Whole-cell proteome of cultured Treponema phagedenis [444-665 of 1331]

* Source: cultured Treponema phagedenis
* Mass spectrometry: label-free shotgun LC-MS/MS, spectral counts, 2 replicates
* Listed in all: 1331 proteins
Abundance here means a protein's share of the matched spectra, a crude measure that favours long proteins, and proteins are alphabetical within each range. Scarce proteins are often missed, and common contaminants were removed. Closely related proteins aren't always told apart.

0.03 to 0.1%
* A0A0B7GX69 – histidine kinase
* A0A0B7H2I4 – Transporter, major facilitator family protein
* acpP – Acyl carrier protein [A0A0B7GWF3]
* alr – Alanine racemase [A0A0B7GU37]
* amrA – AmmeMemoRadiSam system protein A [A0AAE6M994]
* aphA – Class B acid phosphatase [A0A0B7GUH3]
* asnA – Aspartate--ammonia ligase [A0A0B7GVR0]
* aspS – Aspartate--tRNA(Asp/Asn) ligase [A0AA87TEY6]
* atpA – V-type ATP synthase alpha chain [A0AA87NS60]
* atpD – V-type ATP synthase subunit D [A0A0B7GTZ9]
* bamD – Outer membrane protein assembly factor BamD [A0A0B7GQF7]
* bdhA – Iron-containing alcohol dehydrogenase [A0A0B7GZQ6]
* cfpA – Filament protein A [S6A2D1]
* cheR – CheR methyltransferase, SAM binding domain protein [A0A0B7GXL6]
* cheW – Chemotaxis protein CheW [A0A0B7GQA5]
* cobB – NAD-dependent protein deacetylase [A0A0B7H155]
* crt – 3-hydroxybutyryl-CoA dehydratase [A0A0B7GTK2]
* cutC – PF03932 family protein CutC [A0A0B7GXN4]
* cydA – Cytochrome bd ubiquinol oxidase subunit 1 [A0A0B7GTI3]
* ffh – Signal recognition particle protein [A0AAE6IUB6]
* fliL – Flagellar protein FliL [A0A0B7GXC7]
* folE2 – GTP cyclohydrolase FolE2 [A0AAE6M998]
* ftsZ – Cell division protein FtsZ [A0A0B7GQU0]
* FUT82_00120 – Cytidylyltransferase [A0A0B7GWJ9]
* FUT82_00160 – S-adenosyl-l-methionine hydroxide adenosyltransferase family protein [A0AAE6IR48]
* FUT82_00205 – TRAP transporter solute receptor, DctP family [A0A0B7H2K0]
* FUT82_00250 – Uncharacterized protein [A0A0B7H3D7]
* FUT82_00650 – Cell division protein DedD [A0A0B7GUI1]
* FUT82_00655 – DUF5723 domain-containing protein [A0A0B7GU13]
* FUT82_00925 – LTA synthase family protein [A0AAF1DBE5]
* FUT82_01010 – FemAB family protein [A0A0B7GVV3]
* FUT82_01315 – Helix-turn-helix domain-containing protein [A0AAE6IRB6]
* FUT82_02985 – FAD synthase [A0A0B7GWF4]
* FUT82_03055 – ABC transporter ATP-binding protein [A0A0B7GZ12]
* FUT82_03090 – diguanylate cyclase [A0AAE6M832]
* FUT82_03160 – YicC family protein [A0A0B7GYT1]
* FUT82_03340 – NCS2 family permease [A0AAE6M683]
* FUT82_03395 – 2-hydroxyglutaryl-CoA dehydratase [A0AAE6IWD6]
* FUT82_03575 – Uncharacterized protein [A0AAE6M774]
* FUT82_03915 – TPR repeat-containing protein TP_0095 [A0A0B7GRR9]
* FUT82_03980 – Uncharacterized protein [A0A0B7GXF1]
* FUT82_04000 – ABC transporter, solute-binding protein [A0A0B7GWG8]
* FUT82_04025 – PD-(D/E)XK nuclease family protein [A0AAE6IRX3]
* FUT82_04105 – ABC transporter substrate-binding protein [A0AAE6IS44]
* FUT82_04110 – ABC transporter, substrate-binding protein, thiB family [A0A0B7GV61]
* FUT82_04170 – TlpA family protein disulfide reductase [A0AAE6M6Z3]
* FUT82_04210 – ABC transporter, ATP-binding protein [A0A0B7GYK8]
* FUT82_04235 – MBL fold metallo-hydrolase [A0A0B7GTR1]
* FUT82_04275 – Isochorismatase family protein [A0A0B7GSU1]
* FUT82_04330 – Carbohydrate kinase, FGGY family protein [A0A0B7GVZ8]
* FUT82_04625 – V-type ATP synthase subunit D [A0AAE6IT00]
* FUT82_04640 – DUF2764 family protein [A0A0B7GUT4]
* FUT82_05255 – Glycoside hydrolase [A0A0B7GQ98]
* FUT82_05415 – RNA-binding protein [A0A0B7GU21]
* FUT82_05460 – PQQ-binding-like beta-propeller repeat protein [A0A0B7GUK1]
* FUT82_05585 – ABC transporter permease [A0A0B7H1P9]
* FUT82_05620 – CobW/P47K family protein [A0A0B7GWV0]
* FUT82_05765 – Aminotransferase class I/II-fold pyridoxal phosphate-dependent enzyme [A0AAE6IUN4]
* FUT82_05875 – HAMP domain-containing protein [A0AAE6M7A9]
* FUT82_06130 – DUF1957 domain-containing protein [A0A0B7GR54]
* FUT82_06140 – MinD/ParA family protein [A0A0B7GVC9]
* FUT82_06380 – Thioredoxin family protein [A0A0B7GQA7]
* FUT82_06450 – ATPase [A0A0B7GTE2]
* FUT82_06625 – Glycosyltransferase family 4 protein [A0A0B7GQV9]
* FUT82_06645 – Glycosyltransferase [A0A0B7GTH7]
* FUT82_06755 – P-type Cu(2+) transporter [A0AAE6M7T5]
* FUT82_06845 – Lipopolysaccharide biosynthesis protein [A0AAE6M6M9]
* FUT82_07230 – Tetratricopeptide repeat protein [A0A0B7GUI4]
* FUT82_07340 – DUF2259 domain-containing protein [A0A0B7GSA4]
* FUT82_07355 – phosphoglycolate phosphatase [A0A0B7GTT1]
* FUT82_07440 – Tetratricopeptide repeat protein [A0A0B7H114]
* FUT82_07495 – bis(5'-nucleosyl)-tetraphosphatase (symmetrical) [A0A0B7GVB8]
* FUT82_07575 – ABC transporter ATP-binding protein [A0AAE6IT31]
* FUT82_07590 – ABC transporter permease [A0A0B7H0Z1]
* FUT82_07795 – Uncharacterized protein [A0A0B7GPS7]
* FUT82_08320 – PASTA domain protein [A0A0B7GVH5]
* FUT82_08400 – Nitroreductase family protein [A0A0B7H142]
* FUT82_08715 – ABC transporter ATP-binding protein [A0AAE6M7N5]
* FUT82_09000 – Uncharacterized protein [A0A0B7GVG6]
* FUT82_09005 – Uncharacterized protein [A0A0B7GSV9]
* FUT82_09020 – Lipoprotein [A0A0B7GX95]
* FUT82_09325 – PASTA domain-containing protein [A0A0B7GWH7]
* FUT82_09630 – Transglutaminase-like domain-containing protein [A0AAE6IUL7]
* FUT82_09735 – Alpha-amlyase [A0AAE6M766]
* FUT82_09745 – Putative threonine synthase [A0A0B7GSZ3]
* FUT82_09765 – Nucleoside hydrolase [A0A0B7GSZ1]
* FUT82_10320 – DNA 3'-5' helicase [A0A0B7GW50]
* FUT82_10340 – Leucine-rich repeat protein [A0AAE6M756]
* FUT82_10550 – VWA domain-containing protein [A0A0B7GYV4]
* FUT82_10710 – Trypsin [A0A0B7GW20]
* FUT82_10815 – HAMP domain protein [A0A0B7GWJ1]
* FUT82_10835 – Uncharacterized protein [A0A0B7GUN6]
* FUT82_10870 – Uncharacterized protein [A0AAE6IUM6]
* FUT82_11200 – PTS sugar transporter subunit IIB [A0A0B7GUK2]
* FUT82_11665 – alpha-L-fucosidase [A0AAE6IUS6]
* FUT82_11690 – Histidinol-phosphatase [A0A0B7GW58]
* FUT82_11785 – SAF domain protein [A0A0B7H211]
* FUT82_12180 – Efflux ABC transporter, permease protein [A0A0B7GW77]
* FUT82_12185 – Efflux ABC transporter, permease protein [A0A0B7GX42]
* FUT82_12190 – ABC transporter ATP-binding protein [A0A0B7GUL2]
* FUT82_12245 – CpXC domain-containing protein [A0A0B7GRJ7]
* FUT82_12285 – TraB family protein [A0A0B7GS19]
* FUT82_12315 – 2-C-methyl-D-erythritol 4-phosphate cytidylyltransferase [A0A0B7GS23]
* FUT82_12600 – ABC-F family ATP-binding cassette domain-containing protein [A0AAE6IV07]
* FUT82_12825 – Crp/Fnr family transcriptional regulator [A0A0B7H1V2]
* FUT82_12860 – Alpha/beta fold hydrolase [A0A0B7GWZ7]
* FUT82_13040 – Response regulator [A0A0B7GU24]
* FUT82_13075 – Bacterial extracellular solute-binding protein, family 7 [A0A0B7GRG4]
* FUT82_13150 – Tetratricopeptide repeat protein [A0A0B7GWN4]
* FUT82_13275 – MBL fold metallo-hydrolase [A0A0B7GRV1]
* FUT82_13480 – Cyclodeaminase/cyclohydrolase family protein [A0AAE6IVW3]
* FUT82_13545 – starch synthase [A0AAE6IVC3]
* FUT82_13585 – phosphoserine phosphatase [A0AAE6M7N2]
* FUT82_14275 – ABC transporter ATP-binding protein [A0A0B7GXR8]
* FUT82_14280 – ABC transporter ATP-binding protein [A0A0B7GWR6]
* FUT82_14760 – Flagellar protein FlbB [A0A0B7GTV2]
* FUT82_15130 – Ribonucleoside-diphosphate reductase [A0AAE6IVX0]
* FUT82_15440 – chitinase [A0AAE6M963]
* FUT82_15530 – TonB-dependent receptor [A0A0B7H0L8]
* FUT82_15720 – LysM domain protein [A0A0B7H2T3]
* FUT82_15730 – HD domain-containing protein [A0A0B7H226]
* FUT82_15790 – Leucine Rich Repeat protein [A0A0B7H2V0]
* FUT82_15805 – MinD/ParA family protein [A0A0B7GXB9]
* FUT82_15915 – HAMP domain protein [A0A0B7H273]
* FUT82_15920 – HAMP domain protein [A0A0B7H301]
* FUT82_15970 – Glucose-1-phosphate adenylyltransferase [A0AAE6IW74]
* FUT82_16055 – Uncharacterized protein [A0AAE6IW89]
* FUT82_16130 – ABC transporter substrate-binding protein [A0A0B7GUW2]
* FUT82_16250 – FAD binding domain in molybdopterin dehydrogenase [A0A0B7H284]
* FUT82_16305 – Tetratricopeptide repeat protein [A0A0B7H1E2]
* FUT82_16340 – Replication-associated recombination protein A [A0AAE6IWQ5]
* FUT82_16385 – Pyridoxal phosphate homeostasis protein [A0A0B7GYT0]
* FUT82_16485 – Anti-sigma factor antagonist [A0A0B7GXP1]
* gatC – Glutamyl-tRNA(Gln) amidotransferase subunit C [A0A0B7GSW9]
* glpK – Glycerol kinase [A0AAE6M6C4]
* hflK – Protein HflK [A0A0B7GZJ3]
* hly – cysteine-S-conjugate beta-lyase [A0A0B7H061]
* HMPREF9195_01723 – Elongation factor G [A0AA87TE98]
* hslV – ATP-dependent protease subunit HslV [A0A0B7GQE6]
* hyuA – D-stereospecific phenylhydantoinase [A0A0B7GRA5]
* iolA – CoA-acylating methylmalonate-semialdehyde dehydrogenase [A0A0B7GY41]
* lepA – Elongation factor 4 [A0A0B7GSE2]
* llaDCHIA – Site-specific DNA-methyltransferase (adenine-specific) [A0A0B7GY21]
* manA – mannose-6-phosphate isomerase [A0A0B7H250]
* mnmA – tRNA-specific 2-thiouridylase MnmA [A0A0B7GUC3]
* motA – Motility protein A [Q56331]
* motB – MotB [Q56332]
* mtaB – Threonylcarbamoyladenosine tRNA methylthiotransferase MtaB [A0A0B7GZC5]
* mtnK – S-methyl-5-thioribose kinase [A0A0B7GTS0]
* mtnN – adenosylhomocysteine nucleosidase [A0A0B7H290]
* murD – UDP-N-acetylmuramoylalanine--D-glutamate ligase [A0A0B7GYA8]
* murG – UDP-N-acetylglucosamine--N-acetylmuramyl-(pentapeptide) pyrophosphoryl-undecaprenol N-acetylglucosamine transferase [A0A0B7GZQ4]
* oadB – Oxaloacetate decarboxylase beta chain 1 [A0A0B7GYH1]
* parB – ParB/RepB/Spo0J family partition protein [A0A0B7GWC7]
* pcnB – Poly(A) polymerase [A0A0B7GWZ2]
* pflA – Pyruvate formate-lyase-activating enzyme [A0A0B7GWK3]
* prfB – Peptide chain release factor 2 [A0AAE6ITZ0]
* proS – Proline--tRNA ligase [A0AA87NRP9]
* ptsP – Phosphoenolpyruvate-protein phosphotransferase [A0A0B7H0V0]
* purM – Phosphoribosylformylglycinamidine cyclo-ligase [A0A0B7GSA3]
* rbfA – Ribosome-binding factor A [A0A0B7H1K7]
* rbsD – D-ribose pyranase [A0AAE6IWC7]
* recJ – Single-stranded-DNA-specific exonuclease RecJ [A0A0B7GSF0]
* rfbB – dTDP-glucose 4,6-dehydratase [A0AAE6IU74]
* rpiA – Ribose-5-phosphate isomerase A [A0A0B7H081]
* rplE – Large ribosomal subunit protein uL5 [A0AA87TFT1]
* rplR – Large ribosomal subunit protein uL18 [A0A0B7H2R4]
* rplS – Large ribosomal subunit protein bL19 [A0A0B7H1B0]
* rplT – Large ribosomal subunit protein bL20 [A0A0B7H092]
* rpmA – Large ribosomal subunit protein bL27 [A0A0B7GYD3]
* rpmC – Large ribosomal subunit protein uL29 [A0A0B7GXN8]
* rpoD – RNA polymerase sigma factor RpoD [A0A0B7GRD2]
* rpsK – Small ribosomal subunit protein uS11 [A0A0B7H1Z9]
* rpsM – Small ribosomal subunit protein uS13 [A0A0B7H2R0]
* rpsO – Small ribosomal subunit protein uS15 [A0A0B7GVZ7]
* rpsR – Small ribosomal subunit protein bS18 [A0A0B7GW71]
* rsmA – Ribosomal RNA small subunit methyltransferase A [A0A0B7GT92]
* ssnA – Aminohydrolase SsnA [A0A0B7GW06]
* surE – 5'-nucleotidase SurE [A0A0B7GWE1]
* tgt – Queuine tRNA-ribosyltransferase [A0A0B7GVY5]
* TPHV1_10103 – ATPase, AAA family [A0A0B7GTY6]
* TPHV1_10127 – Transcriptional regulator MntR [A0A0B7GPH2]
* TPHV1_10277 – DegT/DnrJ/EryC1/StrS aminotransferase family protein [A0A0B7GPW2]
* TPHV1_10294 – Response regulator receiver domain protein [A0A0B7GVD0]
* TPHV1_10338 – Tetratricopeptide repeat protein [A0A0B7GUN1]
* TPHV1_110093 – Divergent polysaccharide deacetylase [A0A0B7GTL0]
* TPHV1_130022 – Restriction endonuclease type IV Mrr domain-containing protein [A0A0B7GQX1]
* TPHV1_130023 – Exo-alpha-sialidase [A0A0B7GVJ6]
* TPHV1_140016 – TrkA N-terminal domain protein [A0A0B7GRL1]
* TPHV1_150047 – GerMN domain-containing protein [A0A0B7GW23]
* TPHV1_160048 – Uncharacterized protein [A0A0B7GUM9]
* TPHV1_190048 – Cytidylate kinase-like family protein [A0A0B7GXU6]
* TPHV1_20010 – DUF3160 domain-containing protein [A0A0B7GSM1]
* TPHV1_20066 – Outer membrane-associated lipoprotein TP0453 domain-containing protein [A0A0B7GSF9]
* TPHV1_20091 – Methyltransferase domain protein [A0A0B7GSH8]
* TPHV1_20137 – Tetratricopeptide repeat protein [A0A0B7GXE6]
* TPHV1_20153 – PEGA domain-containing protein [A0A0B7GY98]
* TPHV1_210049 – LPS-assembly protein LptD [A0A0B7GYR7]
* TPHV1_230021 – 4Fe4S-binding SPASM domain-containing protein [A0A0B7GTH2]
* TPHV1_260029 – Helicase HerA-like C-terminal domain-containing protein [A0A0B7GYN9]
* TPHV1_290004 – Outer membrane protein beta-barrel domain-containing protein [A0A0B7GWZ6]
* TPHV1_30172 – FtsK/SpoIIIE family protein [A0A0B7GXG1]
* TPHV1_40046 – Uncharacterized protein [A0A0B7GVN1]
* TPHV1_40121 – LytR family transcriptional regulator [A0A0B7GVU5]
* TPHV1_40173 – AAA-ATPase-like domain-containing protein [A0A0B7H0A8]
* TPHV1_50002 – Tetratricopeptide repeat protein [A0A0B7GYM0]
* TPHV1_50014 – HD domain protein [A0A0B7GVN4]
* TPHV1_510010 – TIGR02680 family protein [A0A0B7GWP1]
* TPHV1_70038 – P-II family nitrogen regulator [A0A0B7H1R9]
* TPHV1_80002 – Uncharacterized protein [A0A0B7GX40]
* TPHV1_80003 – Sulfatase-modifying factor enzyme-like domain-containing protein [A0A0B7H1Y9]
* TPHV1_80063 – Sporulation and cell division repeat protein [A0A0B7H241]
* troA – Manganese transporter [A0A0B7GTA8]
* tsaD – tRNA N6-adenosine threonylcarbamoyltransferase [A0A0B7GW34]
* ulaC – Ascorbate-specific PTS system EIIA component [A0A0B7GT00]
* ulaE – L-ribulose-5-phosphate 3-epimerase [A0A0B7GPY5]
* uvrB – UvrABC system protein B [A0A0B7GWA5]
* xdh – Selenium-dependent molybdenum hydroxylase 1 [A0A0B7GUE1]
* yeaZ – Universal bacterial protein YeaZ [A0A0B7GSZ8]
* yecC – Putative transporter subunit: ATP-binding component of ABC superfamily transporter [A0A0B7H1G0]
* ygaF – thioredoxin-dependent peroxiredoxin [A0A0B7H0Z3]
* ymdB – O-acetyl-ADP-ribose deacetylase [A0A0B7GXY3]